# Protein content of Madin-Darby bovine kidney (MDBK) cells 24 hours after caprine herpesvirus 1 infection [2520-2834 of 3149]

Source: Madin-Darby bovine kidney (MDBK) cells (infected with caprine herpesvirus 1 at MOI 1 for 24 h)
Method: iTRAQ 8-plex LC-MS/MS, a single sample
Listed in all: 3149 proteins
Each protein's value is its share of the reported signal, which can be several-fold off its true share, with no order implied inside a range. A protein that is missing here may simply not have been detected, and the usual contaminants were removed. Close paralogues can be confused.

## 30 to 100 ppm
gene	protein_name
AAR2	Protein AAR2 homolog
ABCB10	ATP binding cassette subfamily B member 10
ABHD12	Lysophosphatidylserine lipase ABHD12
ABHD16A	Protein ABHD16A
ABI1	Abl interactor 1
ACSL3	Acyl-CoA synthetase long chain family member 3
ACTR10	Actin-related protein 10
ADO	2-aminoethanethiol dioxygenase
AFAP1	Actin filament associated protein 1
AIFM2	Ferroptosis suppressor protein 1
ANAPC7	Anaphase-promoting complex subunit 7
ANKFY1	Ankyrin repeat and FYVE domain containing 1
ANKLE2	Ankyrin repeat and LEM domain containing 2
ANKZF1	tRNA endonuclease ANKZF1
APLP2	Amyloid beta precursor like protein 2
ARHGAP12	ARHGAP12 protein
ARHGEF17	Rho guanine nucleotide exchange factor 17
ARHGEF5	Rho guanine nucleotide exchange factor 5
ARL2	ADP-ribosylation factor-like protein 2
ARMC6	ARMC6 protein
ARSB	ARSB protein
ASPH	Aspartyl/asparaginyl beta-hydroxylase
AURKB	Aurora kinase B
BCAM	Basal cell adhesion molecule
BCAS2	Breast carcinoma amplified sequence 2
BCL10	B-cell CLL/lymphoma 10
BLOC1S4	Biogenesis of lysosomal organelles complex 1 subunit 4
BOD1L1	Biorientation of chromosomes in cell division 1 like 1
BRD8	Bromodomain containing 8
C19H17ORF81	C19H17ORF81 protein
C7H19ORF43	C7H19ORF43 protein
CAMLG	Calcium signal-modulating cyclophilin ligand
CASK	CASK protein
CBX1	Chromobox 1
CC2D1B	Coiled-coil and C2 domain containing 1B
CCDC22	Coiled-coil domain-containing protein 22
CCDC88A	Coiled-coil domain containing 88A
CD9	CD9 antigen
CDC40	Cell division cycle 40
CEP55	Centrosomal protein 55
CHAF1A	Chromatin assembly factor 1 subunit A
COG7	Conserved oligomeric Golgi complex subunit 7
COL6A1	Collagen type VI alpha 1 chain
COPS7B	COP9 signalosome complex subunit 7b
COQ9	Ubiquinone biosynthesis protein COQ9, mitochondrial
CSK	Tyrosine-protein kinase CSK
CTNNBL1	Beta-catenin-like protein 1
CTR9	CTR9 homolog, Paf1/RNA polymerase II complex component
CUL5	Cullin 5
DAK	Dihydroxyacetone kinase 2 homolog (S. cerevisiae)
DCP1A	DCP1A protein
DDX20	DEAD-box helicase 20
DDX41	DDX41 protein
DECR1	2,4-dienoyl-CoA reductase 1
DGKA	Diacylglycerol kinase alpha
DLG1	Discs large MAGUK scaffold protein 1
DSN1	DSN1 homolog, MIS12 kinetochore complex component
DST	Dystonin
DUSP23	DUSP23 protein
E1BGR7	40S ribosomal protein S4
E1BH27	Uncharacterized protein
EHMT2	Histone-lysine N-methyltransferase EHMT2
EIF2D	Eukaryotic translation initiation factor 2D
EIF4E2	Eukaryotic translation initiation factor 4E family member 2
ELP2	Elongator acetyltransferase complex subunit 2
EMC10	ER membrane protein complex subunit 10
ENO3	Beta-enolase
EXOC5	Exocyst complex component 5
EXOSC7	Exosome component 7
F11R	Junctional adhesion molecule A
FAHD2A	Oxaloacetate tautomerase FAHD2A, mitochondrial
FAM136A	Protein FAM136A
FAM208A	Family with sequence similarity 208 member A
FAM50A	Family with sequence similarity 50 member A
FANCD2	Fanconi anemia complementation group D2
FAR1	Fatty acyl-CoA reductase
FBXO3	F-box only protein 3
FBXO7	F-box only protein 7
FTO	FTO protein
G3BP2	G3BP stress granule assembly factor 2
G3N3B9	Uncharacterized protein
G5E6K7	Uncharacterized protein
GALK2	Galactokinase 2
GALNT2	Polypeptide N-acetylgalactosaminyltransferase
GCN1L1	GCN1L1 protein
GFPT1	GFPT1 protein
GGA1	Golgi associated, gamma adaptin ear containing, ARF binding protein 1
GGCT	Gamma-glutamylcyclotransferase
GIT2	GIT ArfGAP 2
GLYR1	Putative oxidoreductase GLYR1
GMPR2	GMP reductase 2
GNG12	Guanine nucleotide-binding protein G(I)/G(S)/G(O) subunit gamma-12
GPD1L	Glycerol-3-phosphate dehydrogenase
GTF2E2	Transcription initiation factor IIE subunit beta
GYS1	Glycogen [starch] synthase, muscle
HDAC1	Histone deacetylase 1
HIKESHI	Protein Hikeshi
HMMR	Hyaluronan mediated motility receptor
HSD17B8	Hydroxysteroid 17-beta dehydrogenase 8
ILVBL	Acetolactate synthase-like protein
INA	Alpha-internexin
INF2	Inverted formin, FH2 and WH2 domain containing
INPPL1	Inositol polyphosphate phosphatase like 1
INTS1	Integrator complex subunit 1
INTS3	Integrator complex subunit 3
IPO8	Importin 8
Irak4	Interleukin-1 receptor-associated kinase 4 transcript variant 1
IRF2BP2	Interferon regulatory factor 2 binding protein 2
ISY1	Uncharacterized protein
ITGA2	Integrin alpha-2
KDELC1	KDEL (Lys-Asp-Glu-Leu) containing 1
KIAA1671	KIAA1671
KIF20A	Kinesin-like protein KIF20A
KIF21A	Kinesin family member 21A
KIF23	Kinesin-like protein
KLHDC4	Kelch domain containing 4
KTI12	Protein KTI12 homolog
LAS1L	LAS1 like, ribosome biogenesis factor
LEMD2	LEM domain containing 2
LOC100336564	Anaphase-promoting complex subunit 2
LOC532875	AAA+ ATPase domain-containing protein
LPCAT4	LPCAT4 protein
LRCH3	Leucine rich repeats and calponin homology domain containing 3
LSM2	U6 snRNA-associated Sm-like protein LSm2
LYPLAL1	LYPLAL1 protein
M-RIP	M-RIP protein
MAP2K2	MAP2K2 protein
MAP3K7IP1	MAP3K7IP1 protein
MAP7D1	MAP7 domain containing 1
MAP7D3	MAP7 domain containing 3
MAPK3	Mitogen-activated protein kinase
MBOAT7	Membrane-bound acylglycerophosphatidylinositol O-acyltransferase MBOAT7
MEA1	Male-enhanced antigen 1
METTL26	Methyltransferase-like 26
METTL3	METTL3 protein
MFAP1	Microfibrillar-associated protein 1
MGC134282	Chromosome 29 C11orf98 homolog
MICU2	EFHA1 protein
MORF4L2	MORF4L2 protein
MPP1	55 kDa erythrocyte membrane protein
MRPL1	Large ribosomal subunit protein uL1m
MRPL17	Large ribosomal subunit protein bL17m
MRPL20	Large ribosomal subunit protein bL20m
MRPL22	Large ribosomal subunit protein uL22m
MRPL4	Large ribosomal subunit protein uL4m
MRPL49	39S ribosomal protein L49, mitochondrial
MRPL58	Large ribosomal subunit protein mL62
MRPS31	Small ribosomal subunit protein mS31
MYO5B	Myosin VB
MZT2	Mitotic-spindle organizing protein 2
NCOR2	Nuclear receptor corepressor 2
NLE1	Notchless protein homolog 1
NMD3	60S ribosomal export protein NMD3
NMI	NMI protein
NMT2	Glycylpeptide N-tetradecanoyltransferase
NOA1	Nitric oxide-associated protein 1
NOL7	Nucleolar protein 7
NPEPL1	Aminopeptidase-like 1
NRDC	Nardilysin convertase
NT5C3A	5'-nucleotidase
NT5E	5'-nucleotidase
NUDT5	Nudix hydrolase 5
NUDT9	NUDT9 protein
NUP107	Nucleoporin 107
NUP35	Nucleoporin NUP53
NUP37	Nucleoporin 37
NUP88	Nucleoporin 88
OGFOD1	Prolyl 3-hydroxylase OGFOD1
OPA3	Mitochondrial optic atrophy 3 protein isoform b
OTUD7B	OTU deubiquitinase 7B
OXA1L	Mitochondrial inner membrane protein OXA1L
PAF1	RNA polymerase II-associated factor 1 homolog
PAXBP1	PAX3 and PAX7 binding protein 1
PDF	Peptide deformylase
PDPR	Pyruvate dehydrogenase phosphatase regulatory subunit, mitochondrial
PECR	Peroxisomal trans-2-enoyl-CoA reductase
PHAX	Phosphorylated adapter RNA export protein
PHRF1	LOC100126170 protein
PI4KA	Phosphatidylinositol 4-kinase alpha
PIK3C3	PIK3C3 protein
PITPNA	Phosphatidylinositol transfer protein alpha isoform
PKM	M1-type pyruvate kinase
PLEKHA5	Pleckstrin homology domain containing A5
PLEKHO2	Pleckstrin homology domain-containing family O member 2
POM121C	Uncharacterized protein
PPHLN1	Periphilin 1
PPIG	PPIG protein
PPP1R14C	Protein phosphatase 1 regulatory inhibitor subunit 14C
PPP1R2	Protein phosphatase inhibitor 2
PPP2CB	Serine/threonine-protein phosphatase 2A catalytic subunit beta isoform
PPP6R1	Serine/threonine-protein phosphatase 6 regulatory subunit 1
PRP4K	Serine/threonine-protein kinase PRP4 homolog
PSMG1	Proteasome assembly chaperone 1
PTPN23	Protein tyrosine phosphatase, non-receptor type 23
QRSL1	Glutamyl-tRNA(Gln) amidotransferase subunit A, mitochondrial
QSOX2	Sulfhydryl oxidase
QTRT2	QTRTD1 protein
RAB27A	RAB27A protein
RAB33B	RAB33B protein
RAB3GAP1	RAB3 GTPase activating protein catalytic subunit 1
RAB5A	Ras-related protein Rab-5A
RASA2	RAS p21 protein activator 2
RASSF8	Chromosome 12 open reading frame 2
RAVER1	RAVER1 protein
RBM19	RNA binding motif protein 19
RBM47	RNA binding motif protein 47
RELCH	RAB11 binding and LisH domain, coiled-coil and HEAT repeat containing
RIPK2	Receptor-interacting serine/threonine-protein kinase 2
RNF2	RNF2 protein
RNF20	E3 ubiquitin-protein ligase BRE1A
RPS6KA4	Ribosomal protein S6 kinase
RRP15	RRP15-like protein
RSAD2	S-adenosylmethionine-dependent nucleotide dehydratase RSAD2
RTL8A	Retrotransposon Gag-like protein 8
RUNX1	Runt-related transcription factor
RWDD1	RWD domain containing 1
SAMD9	Sterile alpha motif domain containing 9
SAP30BP	SAP30 binding protein
SASS6	SAS-6 centriolar assembly protein
SBF1	SET binding factor 1
SCAMP2	Secretory carrier-associated membrane protein
SCARB2	SCARB2 protein
SCO1	Protein SCO1 homolog, mitochondrial
SELENOM	Selenoprotein M precursor
SH3KBP1	SH3KBP1 protein
SIRT5	NAD-dependent protein deacylase sirtuin-5, mitochondrial
SKIV2L	Ski2 like RNA helicase
SLC33A1	Solute carrier family 33 (Acetyl-CoA transporter), member 1
SLC35B2	Solute carrier family 35 member B2
SLK	STE20 like kinase
SMAD3	Mothers against decapentaplegic homolog
SMAP1	Small ArfGAP 1
SMG9	Protein SMG9
SNX16	Sorting nexin 16
SPAG1	Sperm associated antigen 1
SPATS2L	Spermatogenesis associated serine rich 2 like
SPDL1	Protein Spindly
SPPL2B	Signal peptide peptidase like 2B
SRGAP1	SLIT-ROBO Rho GTPase activating protein 1
STK3	Serine/threonine kinase 3
STX2	Syntaxin 2
STX5	Syntaxin-5
STXBP3	STXBP3 protein
SUMF2	Inactive C-alpha-formylglycine-generating enzyme 2
SYMPK	Symplekin
SYTL2	Synaptotagmin-like protein 2
TAF10	Transcription initiation factor TFIID subunit 10
TANC1	Tetratricopeptide repeat, ankyrin repeat and coiled-coil containing 1
TBC1D10A	TBC1D10A protein
TECR	Very-long-chain enoyl-CoA reductase
THOC5	THO complex subunit 5 homolog
TIGAR	Fructose-2,6-bisphosphatase TIGAR
TIMM21	Mitochondrial import inner membrane translocase subunit Tim21
TLK2	Tousled like kinase 2
TMEM43	TMEM43 protein
TMSB4X	Thymosin beta-4
TOMM5	Mitochondrial import receptor subunit TOM5 homolog
TONSL	Tonsoku-like protein
TRADD	Tumor necrosis factor receptor type 1-associated DEATH domain protein
TRIM33	Tripartite motif containing 33
TRIM47	Tripartite motif containing 47
TRIM56	E3 ubiquitin-protein ligase TRIM56
TRIP10	Thyroid hormone receptor interactor 10
TUBGCP4	Gamma-tubulin complex component
UBAP1	UBAP1 protein
UBE2H	Ubiquitin-conjugating enzyme E2 H
UBE2Z	Ubiquitin conjugating enzyme E2 Z
UBFD1	UBFD1 protein
UBLCP1	Ubiquitin-like domain-containing CTD phosphatase 1
UCHL3	Ubiquitin carboxyl-terminal hydrolase isozyme L3
UFL1	E3 UFM1-protein ligase 1
UPP1	Uridine phosphorylase
URB2	URB2 protein
USP4	Ubiquitin carboxyl-terminal hydrolase 4
VMA22	Vacuolar ATPase assembly protein VMA22
VPS13C	Vacuolar protein sorting 13 homolog C
VPS26B	VPS26, retromer complex component B
VPS28	Vacuolar protein sorting-associated protein 28 homolog
VPS51	Vacuolar protein sorting-associated protein 51 homolog
WDR11	BRWD2 protein
WDR33	WD repeat domain 33
WDR62	WD repeat domain 62
WDR70	WD repeat-containing protein 70
WDR73	WD repeat domain 73
WDR74	WD repeat-containing protein 74
WWC1	WW and C2 domain containing 1
XPO4	Exportin 4
YAP1	Uncharacterized protein
YTHDC1	YTH domain containing 1
ZC3H13	Zinc finger CCCH-type containing 13
ZFAND2B	ZFAND2B protein
ZFP36L1	ZFP36 ring finger protein like 1
ZFYVE16	Zinc finger FYVE-type containing 16
ZMYND8	Zinc finger MYND-type containing 8
ZNF217	Zinc finger protein 217
ZNF593	Zinc finger protein 593

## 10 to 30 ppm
gene	name
ARFGEF2	ADP ribosylation factor guanine nucleotide exchange factor 2
ATP6V1H	V-type proton ATPase subunit H
CARMIL1	Capping protein regulator and myosin 1 linker 1
GIPC1	GIPC PDZ domain containing family member 1
LMF2	Lipase maturation factor 2
MAPRE2	Microtubule-associated protein RP/EB family member 2
MGAT2	Mannosyl (alpha-1,6-)-glycoprotein beta-1,2-N-acetylglucosaminyltransferase
MRPS33	Small ribosomal subunit protein mS33
NIP30	NEFA-interacting nuclear protein NIP30
POLD3	DNA polymerase delta subunit 3
REEP3	Receptor expression-enhancing protein
RNASEH1	Ribonuclease H1
SLU7	Pre-mRNA-splicing factor SLU7
SPATA5	Spermatogenesis associated 5
SPECC1L	Uncharacterized protein
TACC1	Transforming acidic coiled-coil containing protein 1
TRAF2	TNF receptor associated factor 2
UBTF	Upstream binding transcription factor, RNA polymerase I
UBXN2B	UBX domain protein 2B